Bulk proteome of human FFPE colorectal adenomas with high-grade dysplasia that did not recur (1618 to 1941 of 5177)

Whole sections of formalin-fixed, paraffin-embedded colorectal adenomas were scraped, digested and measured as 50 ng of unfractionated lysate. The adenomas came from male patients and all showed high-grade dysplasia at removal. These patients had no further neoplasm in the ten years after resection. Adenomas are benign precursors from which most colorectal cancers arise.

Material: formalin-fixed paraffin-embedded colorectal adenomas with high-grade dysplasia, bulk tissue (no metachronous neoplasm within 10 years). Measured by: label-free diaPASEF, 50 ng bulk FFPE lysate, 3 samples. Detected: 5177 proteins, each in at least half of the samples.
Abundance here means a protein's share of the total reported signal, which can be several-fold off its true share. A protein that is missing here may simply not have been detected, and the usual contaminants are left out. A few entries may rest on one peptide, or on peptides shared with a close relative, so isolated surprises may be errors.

Rank,Symbol,Protein,Amount (ppm),Found in
1618,DDX27,Probable ATP-dependent RNA helicase DDX27,96,3/3
1619,NACA4P,Putative nascent polypeptide-associated complex subunit alpha-like protein,96,3/3
1620,BRPF3,Bromodomain and PHD finger-containing protein 3,96,3/3
1621,MGST3,"Glutathione S-transferase 3, mitochondrial",96,3/3
1622,ARFGAP2,ADP-ribosylation factor GTPase-activating protein 2,96,3/3
1623,POLR1A,DNA-directed RNA polymerase I subunit RPA1,96,3/3
1624,ATP6V0D1,V-type proton ATPase subunit d 1,96,3/3
1625,MYO18A,Unconventional myosin-XVIIIa,96,3/3
1626,FMC1,Protein FMC1 homolog,96,3/3
1627,KIF13B,Kinesin-like protein KIF13B,95,3/3
1628,PCYT1A,choline-phosphate cytidylyltransferase,95,3/3
1629,ACTL6A,Actin-like protein 6A,95,3/3
1630,STAU1,Double-stranded RNA-binding protein Staufen homolog 1,95,3/3
1631,TRAPPC3,Trafficking protein particle complex subunit,95,3/3
1632,UQCR10,Cytochrome b-c1 complex subunit 9,95,3/3
1633,MRPL43,Large ribosomal subunit protein mL43,95,3/3
1634,SH3BP1,SH3 domain-binding protein 1,95,3/3
1635,TMEM11,"Transmembrane protein 11, mitochondrial",95,3/3
1636,CDK5RAP2,CDK5 regulatory subunit-associated protein 2,95,3/3
1637,PFKFB2,"6-phosphofructo-2-kinase/fructose-2,6-bisphosphatase 2",95,3/3
1638,KCTD14,BTB/POZ domain-containing protein KCTD14,95,3/3
1639,HECTD4,HECT domain E3 ubiquitin protein ligase 4,95,3/3
1640,PRPF3,U4/U6 small nuclear ribonucleoprotein Prp3,95,3/3
1641,MYBBP1A,Myb-binding protein 1A,95,3/3
1642,IGHV4-38-2,Immunoglobulin heavy variable 4-38-2,95,3/3
1643,SF3A1,Splicing factor 3A subunit 1,95,3/3
1644,EIF5A,Eukaryotic translation initiation factor 5A-1,95,3/3
1645,TRA2A,Transformer-2 protein homolog alpha,95,3/3
1646,HEBP2,Heme-binding protein 2,95,3/3
1647,PDLIM5,PDZ and LIM domain protein 5,95,3/3
1648,PPCS,Phosphopantothenate--cysteine ligase,95,3/3
1649,PFKP,"ATP-dependent 6-phosphofructokinase, platelet type",94,3/3
1650,GPD1L,Glycerol-3-phosphate dehydrogenase 1-like protein,94,3/3
1651,APOE,Apolipoprotein E,94,3/3
1652,XPOT,Exportin-T,94,3/3
1653,YBX3,Y-box-binding protein 3,94,3/3
1654,MARS1,"Methionine--tRNA ligase, cytoplasmic",94,3/3
1655,CAMK2D,Calcium/calmodulin-dependent protein kinase type II subunit delta,94,3/3
1656,CD47,Leukocyte surface antigen CD47,94,3/3
1657,MRPL27,Large ribosomal subunit protein bL27m,94,3/3
1658,OGA,Protein O-GlcNAcase,94,3/3
1659,LTBP1,Latent-transforming growth factor beta-binding protein 1,94,3/3
1660,WRNIP1,ATPase WRNIP1,93,3/3
1661,SPR,Sepiapterin reductase,93,3/3
1662,IGFBP2,Insulin-like growth factor-binding protein 2,93,3/3
1663,SRP68,Signal recognition particle subunit SRP68,93,3/3
1664,NT5C,"5'(3')-deoxyribonucleotidase, cytosolic type",93,3/3
1665,RCC2,Protein RCC2,93,3/3
1666,POLR2B,DNA-directed RNA polymerase II subunit RPB2,93,3/3
1667,TOP2B,DNA topoisomerase 2-beta,93,3/3
1668,IGHG4,Immunoglobulin heavy constant gamma 4,93,3/3
1669,RAB6D,Ras-related protein Rab-6D,93,3/3
1670,BZW2,eIF5-mimic protein 1,93,3/3
1671,SHTN1,Shootin-1,93,3/3
1672,COLGALT1,Procollagen galactosyltransferase 1,93,3/3
1673,PTGFRN,Prostaglandin F2 receptor negative regulator,93,3/3
1674,DYNLL1,"Dynein light chain 1, cytoplasmic",93,3/3
1675,HPRT1,Hypoxanthine-guanine phosphoribosyltransferase,92,3/3
1676,PYCR1,"Pyrroline-5-carboxylate reductase 1, mitochondrial",92,3/3
1677,CPD,Carboxypeptidase D,92,3/3
1678,SNAP29,Synaptosomal-associated protein 29,92,3/3
1679,PRELP,Prolargin,92,2/3
1680,ITIH4,Inter-alpha-trypsin inhibitor heavy chain H4,92,3/3
1681,ANXA13,Annexin A13,92,3/3
1682,PICK1,PRKCA-binding protein,92,3/3
1683,FAHD1,"Oxaloacetate tautomerase FAHD1, mitochondrial",92,3/3
1684,RRP9,U3 small nucleolar RNA-interacting protein 2,92,3/3
1685,SNX5,Sorting nexin-5,92,3/3
1686,ARPC1B,Actin-related protein 2/3 complex subunit 1B,92,3/3
1687,MRPS26,Small ribosomal subunit protein mS26,92,3/3
1688,MAP7D1,MAP7 domain-containing protein 1,92,3/3
1689,COPG2,Coatomer subunit gamma-2,92,3/3
1690,SFXN3,Sideroflexin-3,92,3/3
1691,KCTD12,BTB/POZ domain-containing protein KCTD12,91,3/3
1692,B3GNT6,"Acetylgalactosaminyl-O-glycosyl-glycoprotein beta-1,3-N-acetylglucosaminyltransferase",91,3/3
1693,KLC4,Kinesin light chain 4,91,3/3
1694,AP2M1,AP-2 complex subunit mu,91,3/3
1695,SAMM50,Sorting and assembly machinery component 50 homolog,91,3/3
1696,SACM1L,Phosphatidylinositol-3-phosphatase SAC1,91,3/3
1697,VWA8,von Willebrand factor A domain-containing protein 8,91,3/3
1698,PRPF6,Pre-mRNA-processing factor 6,91,3/3
1699,FARSA,Phenylalanine--tRNA ligase alpha subunit,91,3/3
1700,PTPA,Serine/threonine-protein phosphatase 2A activator,91,3/3
1701,ARPC5L,Actin-related protein 2/3 complex subunit 5-like protein,90,3/3
1702,LRRFIP1,Leucine-rich repeat flightless-interacting protein 1,90,3/3
1703,MRPS31,Small ribosomal subunit protein mS31,90,3/3
1704,CBFB,Core-binding factor subunit beta,90,3/3
1705,PLXNB2,Plexin-B2,90,3/3
1706,STRAP,Serine-threonine kinase receptor-associated protein,90,3/3
1707,USP42,Ubiquitin carboxyl-terminal hydrolase 42,90,3/3
1708,GC,Vitamin D-binding protein,90,3/3
1709,CTSE,Cathepsin E,90,2/3
1710,KNG1,Kininogen-1,90,3/3
1711,NFIC,Nuclear factor 1 C-type,90,3/3
1712,SEC23IP,SEC23-interacting protein,90,3/3
1713,MTREX,Exosome RNA helicase MTR4,90,3/3
1714,SPCS2,Signal peptidase complex subunit 2,90,3/3
1715,DDX39B,DExD-box helicase 39B,90,3/3
1716,RNF31,E3 ubiquitin-protein ligase RNF31,90,3/3
1717,ASRGL1,Isoaspartyl peptidase/L-asparaginase,90,3/3
1718,HSP90AB2P,Putative heat shock protein HSP 90-beta 2,90,3/3
1719,B2M,Beta-2-microglobulin,90,3/3
1720,DPM1,Dolichol-phosphate mannosyltransferase subunit 1,89,3/3
1721,TRIQK,Triple QxxK/R motif-containing protein,89,3/3
1722,ASH2L,Set1/Ash2 histone methyltransferase complex subunit ASH2,89,3/3
1723,DLG1,Disks large homolog 1,89,3/3
1724,CRKL,Crk-like protein,89,3/3
1725,ARHGEF1,Rho guanine nucleotide exchange factor 1,89,3/3
1726,RPL28,Large ribosomal subunit protein eL28,89,3/3
1727,DCTN2,Dynactin subunit 2,89,3/3
1728,DUOX2,Dual oxidase 2,89,3/3
1729,ARFGEF2,Brefeldin A-inhibited guanine nucleotide-exchange protein 2,89,3/3
1730,NDUFS8,"NADH dehydrogenase [ubiquinone] iron-sulfur protein 8, mitochondrial",89,3/3
1731,STAT1,Signal transducer and activator of transcription 1-alpha/beta,88,3/3
1732,EPS8L2,Epidermal growth factor receptor kinase substrate 8-like protein 2,88,3/3
1733,CMBL,Carboxymethylenebutenolidase homolog,88,3/3
1734,IMP3,U3 small nucleolar ribonucleoprotein protein IMP3,88,3/3
1735,CAPZA2,F-actin-capping protein subunit alpha-2,88,3/3
1736,NUDT5,ADP-sugar pyrophosphatase,88,3/3
1737,PIP4K2C,Phosphatidylinositol 5-phosphate 4-kinase type-2 gamma,88,3/3
1738,ITPR3,"Inositol 1,4,5-trisphosphate-gated calcium channel ITPR3",88,3/3
1739,LAMB2,Laminin subunit beta-2,88,3/3
1740,UBTF,Nucleolar transcription factor 1,88,3/3
1741,CLPB,Mitochondrial disaggregase,88,3/3
1742,F11R,Junctional adhesion molecule A,88,3/3
1743,LAMB1,Laminin subunit beta-1,88,3/3
1744,UBE2I,SUMO-conjugating enzyme UBC9,88,3/3
1745,RPS6KA3,Ribosomal protein S6 kinase alpha-3,88,3/3
1746,TMOD3,Tropomodulin-3,88,3/3
1747,ACTN3,Actinin alpha 3,88,3/3
1748,LNPK,Endoplasmic reticulum junction formation protein lunapark,87,3/3
1749,TBL1XR1,F-box-like/WD repeat-containing protein TBL1XR1,87,3/3
1750,HNRNPH2,Heterogeneous nuclear ribonucleoprotein H2,87,3/3
1751,UQCRQ,Cytochrome b-c1 complex subunit 8,87,3/3
1752,AK1,Adenylate kinase isoenzyme 1,87,3/3
1753,DDX18,ATP-dependent RNA helicase DDX18,87,3/3
1754,ANPEP,Aminopeptidase N,87,3/3
1755,QNG1,Queuosine 5'-phosphate N-glycosylase/hydrolase,87,3/3
1756,H1-6,Histone H1t,87,3/3
1757,TADA1,Transcriptional adapter 1,87,3/3
1758,PRPF31,U4/U6 small nuclear ribonucleoprotein Prp31,87,3/3
1759,SLC27A2,Long-chain fatty acid transport protein 2,87,3/3
1760,CLU,Clusterin,87,3/3
1761,MRPL22,Large ribosomal subunit protein uL22m,87,3/3
1762,PDLIM3,PDZ and LIM domain protein 3,87,3/3
1763,CHMP4C,Charged multivesicular body protein 4c,87,3/3
1764,MAP2K3,Dual specificity mitogen-activated protein kinase kinase 3,87,3/3
1765,ABI1,Abl interactor 1,87,3/3
1766,ANKFY1,Rabankyrin-5,86,3/3
1767,ADSS2,Adenylosuccinate synthetase isozyme 2,86,3/3
1768,CASP1,Caspase-1,86,3/3
1769,TMT1B,Thiol S-methyltransferase TMT1B,86,3/3
1770,HTATSF1,17S U2 SnRNP complex component HTATSF1,86,3/3
1771,CHMP3,Charged multivesicular body protein 3,86,3/3
1772,METAP2,Methionine aminopeptidase 2,86,3/3
1773,GNA13,Guanine nucleotide-binding protein subunit alpha-13,86,3/3
1774,IGLV1-47,Immunoglobulin lambda variable 1-47,86,3/3
1775,ATP6V1G1,V-type proton ATPase subunit G 1,86,3/3
1776,COPZ1,Coatomer subunit zeta,86,3/3
1777,UBAP2,Ubiquitin-associated protein 2,86,3/3
1778,FUCA1,Tissue alpha-L-fucosidase,86,3/3
1779,DNASE2,Deoxyribonuclease-2-alpha,86,3/3
1780,EMC1,ER membrane protein complex subunit 1,86,3/3
1781,TSFM,"Elongation factor Ts, mitochondrial",86,3/3
1782,ABR,Active breakpoint cluster region-related protein,85,3/3
1783,DDT,D-dopachrome decarboxylase,85,3/3
1784,LSM6,U6 snRNA-associated Sm-like protein LSm6,85,3/3
1785,ERGIC3,Endoplasmic reticulum-Golgi intermediate compartment protein,85,3/3
1786,C4B,Complement C4-B,85,3/3
1787,DNAJC9,DnaJ homolog subfamily C member 9,85,3/3
1788,LHPP,Phospholysine phosphohistidine inorganic pyrophosphate phosphatase,85,3/3
1789,GBF1,Golgi-specific brefeldin A-resistance guanine nucleotide exchange factor 1,85,3/3
1790,NTPCR,"Chromosome 1 open reading frame 57, isoform CRA_a",85,3/3
1791,WBP11,WW domain-binding protein 11,85,3/3
1792,OSGEP,tRNA N6-adenosine threonylcarbamoyltransferase,85,3/3
1793,NUDCD2,NudC domain-containing protein 2,85,3/3
1794,SRR,Serine racemase,85,3/3
1795,COQ9,"Ubiquinone biosynthesis protein COQ9, mitochondrial",85,3/3
1796,VWA5A,von Willebrand factor A domain-containing protein 5A,85,3/3
1797,XPO7,Exportin-7,85,3/3
1798,PRKACA,cAMP-dependent protein kinase catalytic subunit alpha,84,3/3
1799,FTH1,Ferritin,84,3/3
1800,P4HA2,Prolyl 4-hydroxylase subunit alpha-2,84,3/3
1801,OSTF1,Osteoclast-stimulating factor 1,84,3/3
1802,PPM1G,Protein phosphatase 1G,84,3/3
1803,PCNP,PEST proteolytic signal-containing nuclear protein,84,3/3
1804,SON,Protein SON,84,3/3
1805,AFAP1,Actin filament-associated protein 1,84,3/3
1806,CP,Ceruloplasmin,84,3/3
1807,CYB5R1,NADH-cytochrome b5 reductase 1,84,3/3
1808,IGBP1,Immunoglobulin-binding protein 1,84,3/3
1809,DAP3,Small ribosomal subunit protein mS29,84,3/3
1810,NDUFV3,"NADH dehydrogenase [ubiquinone] flavoprotein 3, mitochondrial",84,3/3
1811,MRPL17,Large ribosomal subunit protein bL17m,84,3/3
1812,IGHM,Immunoglobulin heavy constant mu,84,3/3
1813,BAG6,Large proline-rich protein BAG6,84,3/3
1814,TIMM9,Mitochondrial import inner membrane translocase subunit Tim9,84,3/3
1815,PLIN3,Perilipin 3,84,3/3
1816,EXOSC4,Exosome complex component RRP41,84,3/3
1817,FERMT1,Fermitin family homolog 1,84,3/3
1818,PNPT1,"Polyribonucleotide nucleotidyltransferase 1, mitochondrial",84,3/3
1819,SCAMP1,Secretory carrier-associated membrane protein 1,84,3/3
1820,ROCK2,Rho-associated protein kinase 2,83,3/3
1821,MYG1,MYG1 exonuclease,83,3/3
1822,CNPY3,Protein canopy homolog 3,83,3/3
1823,TICAM1,TIR domain-containing adapter molecule 1,83,3/3
1824,EBNA1BP2,EBNA1 binding protein 2,83,3/3
1825,CEACAM6,Cell adhesion molecule CEACAM6,83,3/3
1826,MAGOHB,"Mago homolog B, exon junction complex subunit",83,3/3
1827,PRC1,Protein regulator of cytokinesis 1,83,3/3
1828,SFXN1,Sideroflexin-1,83,3/3
1829,MRPL18,Large ribosomal subunit protein uL18m,83,3/3
1830,CPT2,"Carnitine O-palmitoyltransferase 2, mitochondrial",83,3/3
1831,MRPL24,Large ribosomal subunit protein uL24m,83,3/3
1832,SMS,Spermine synthase,83,3/3
1833,KIAA1217,Sickle tail protein homolog,83,3/3
1834,FLII,Protein flightless-1 homolog,83,3/3
1835,GLG1,Golgi apparatus protein 1,83,3/3
1836,YES1,Tyrosine-protein kinase,83,3/3
1837,SUPT16H,FACT complex subunit SPT16,83,3/3
1838,MISP3,MISP family member 3,82,3/3
1839,CORO7,Coronin-7,82,3/3
1840,EFTUD2,116 kDa U5 small nuclear ribonucleoprotein component,82,3/3
1841,AKAP1,"A-kinase anchor protein 1, mitochondrial",82,3/3
1842,UMPS,Uridine 5'-monophosphate synthase,82,3/3
1843,NHP2,H/ACA ribonucleoprotein complex subunit 2,82,3/3
1844,ELAPOR1,Endosome/lysosome-associated apoptosis and autophagy regulator 1,82,3/3
1845,DRG1,Developmentally-regulated GTP-binding protein 1,82,3/3
1846,QPCTL,Glutaminyl-peptide cyclotransferase-like protein,82,3/3
1847,MTAP,S-methyl-5'-thioadenosine phosphorylase,82,3/3
1848,DBNL,Drebrin-like protein,82,3/3
1849,NMES1,Normal mucosa of esophagus-specific gene 1 protein,82,3/3
1850,BRIX1,Ribosome biogenesis protein BRX1 homolog,82,3/3
1851,MAD2L1,Mitotic spindle assembly checkpoint protein MAD2A,82,3/3
1852,CRK,Adapter molecule crk,82,3/3
1853,TUBB8,Tubulin beta-8 chain,82,3/3
1854,S100A14,Protein S100-A14,82,3/3
1855,ATP6V1C1,V-type proton ATPase subunit C 1,81,3/3
1856,POLR1D,DNA-directed RNA polymerases I and III subunit RPAC2,81,3/3
1857,TRMT10C,tRNA methyltransferase 10 homolog C,81,3/3
1858,ELOB,Elongin-B,81,3/3
1859,STING1,Stimulator of interferon genes protein,81,3/3
1860,WBP2,WW domain binding protein 2,81,3/3
1861,UCHL5,Ubiquitin carboxyl-terminal hydrolase,81,3/3
1862,GALK2,N-acetylgalactosamine kinase,81,3/3
1863,ABCC3,ATP-binding cassette sub-family C member 3,81,3/3
1864,POLR2E,"DNA-directed RNA polymerases I, II, and III subunit RPABC1",81,3/3
1865,SYNC,Syncoilin,81,3/3
1866,ITGA3,Integrin alpha-3,81,3/3
1867,ATXN2L,Ataxin-2-like protein,81,3/3
1868,XAB2,Pre-mRNA-splicing factor SYF1,81,3/3
1869,CGN,Cingulin,81,3/3
1870,RRM2,Ribonucleoside-diphosphate reductase subunit M2,81,3/3
1871,BCAS1,Breast carcinoma-amplified sequence 1,81,3/3
1872,GLB1,Beta-galactosidase,81,3/3
1873,SH3PXD2B,SH3 and PX domain-containing protein 2B,81,3/3
1874,SCAPER,S phase cyclin A-associated protein in the endoplasmic reticulum,81,3/3
1875,WDR18,WD repeat-containing protein 18,80,3/3
1876,SLC30A7,Zinc transporter 7,80,3/3
1877,SLC1A5,Neutral amino acid transporter B(0),80,3/3
1878,TBRG4,FAST kinase domain-containing protein 4,80,3/3
1879,MRI1,Methylthioribose-1-phosphate isomerase,80,3/3
1880,DAZAP1,DAZ-associated protein 1,80,3/3
1881,RAB21,Ras-related protein Rab-21,80,3/3
1882,BPNT1,"3'(2'),5'-bisphosphate nucleotidase 1",80,3/3
1883,LSM7,U6 snRNA-associated Sm-like protein LSm7,80,3/3
1884,LETM1,Mitochondrial proton/calcium exchanger protein,80,3/3
1885,NCLN,BOS complex subunit NCLN,80,3/3
1886,SPTBN2,"Spectrin beta chain, non-erythrocytic 2",80,3/3
1887,ABCF3,ATP-binding cassette sub-family F member 3,80,3/3
1888,NUP160,Nuclear pore complex protein Nup160,80,3/3
1889,MED1,Mediator of RNA polymerase II transcription subunit 1,80,3/3
1890,LAMTOR3,Ragulator complex protein LAMTOR3,80,3/3
1891,TRAPPC5,Trafficking protein particle complex subunit 5,80,3/3
1892,SNRNP40,U5 small nuclear ribonucleoprotein 40 kDa protein,80,3/3
1893,TRPM4,Transient receptor potential cation channel subfamily M member 4,79,3/3
1894,ST14,Suppressor of tumorigenicity 14 protein,79,3/3
1895,CHLSN,Protein cholesin,79,3/3
1896,EPCAM,Epithelial cell adhesion molecule,79,3/3
1897,DNM3,Dynamin-3,79,3/3
1898,SNAP23,Synaptosomal-associated protein 23,79,3/3
1899,VPS25,Vacuolar protein-sorting-associated protein 25,79,3/3
1900,KLC2,Kinesin light chain 2,79,3/3
1901,TERF2IP,Telomeric repeat-binding factor 2-interacting protein 1,79,3/3
1902,TUBB2A,Tubulin beta-2A chain,79,3/3
1903,TMUB1,Transmembrane and ubiquitin-like domain-containing protein 1,79,3/3
1904,GNL3,Guanine nucleotide-binding protein-like 3,79,3/3
1905,IGKV1-5,Immunoglobulin kappa variable 1-5,79,3/3
1906,RBPMS,RNA-binding protein with multiple splicing,79,3/3
1907,TIMM44,Mitochondrial import inner membrane translocase subunit TIM44,79,3/3
1908,SYNJ2,Synaptojanin-2,79,3/3
1909,XPNPEP1,Xaa-Pro aminopeptidase 1,79,3/3
1910,HEPH,Hephaestin,78,3/3
1911,PLD1,Phospholipase D1,78,3/3
1912,NCBP1,Nuclear cap-binding protein subunit 1,78,3/3
1913,RBM15,RNA-binding protein 15,78,3/3
1914,DNAJC3,DnaJ homolog subfamily C member 3,78,3/3
1915,NFKB1,Nuclear factor NF-kappa-B p105 subunit,78,3/3
1916,XRN2,5'-3' exoribonuclease 2,78,3/3
1917,RALB,Ras-related protein Ral-B,78,3/3
1918,OGFR,Opioid growth factor receptor,78,3/3
1919,PRPF40A,Pre-mRNA-processing factor 40 homolog A,78,3/3
1920,EXOC4,Exocyst complex component 4,78,3/3
1921,GADD45GIP1,Large ribosomal subunit protein mL64,78,3/3
1922,PLEKHA6,Pleckstrin homology domain containing A6,78,3/3
1923,NIT1,Deaminated glutathione amidase,78,3/3
1924,TMEM258,Dolichyl-diphosphooligosaccharide--protein glycosyltransferase subunit TMEM258,78,3/3
1925,DCTN1,Dynactin subunit 1,78,3/3
1926,TBCC,Tubulin-specific chaperone C,78,3/3
1927,TPMT,Thiopurine S-methyltransferase,78,3/3
1928,NDUFS7,"NADH dehydrogenase [ubiquinone] iron-sulfur protein 7, mitochondrial",78,3/3
1929,RDH13,Retinol dehydrogenase 13,77,3/3
1930,USP39,Ubiquitin carboxyl-terminal hydrolase 39,77,3/3
1931,AKR7A3,Aldo-keto reductase family 7 member A3,77,3/3
1932,CHD4,Chromodomain-helicase-DNA-binding protein 4,77,3/3
1933,SLC27A4,Long-chain fatty acid transport protein 4,77,3/3
1934,PPM1B,Protein phosphatase 1B,77,3/3
1935,UFM1,Ubiquitin-fold modifier 1,77,3/3
1936,DCAF7,DDB1- and CUL4-associated factor 7,77,3/3
1937,SSH3,Protein phosphatase Slingshot homolog 3,77,3/3
1938,SLC7A5,Large neutral amino acids transporter small subunit 1,77,3/3
1939,NPTN,Neuroplastin,77,3/3
1940,PRMT8,Protein arginine N-methyltransferase 8,77,3/3
1941,TOP1,DNA topoisomerase 1,77,3/3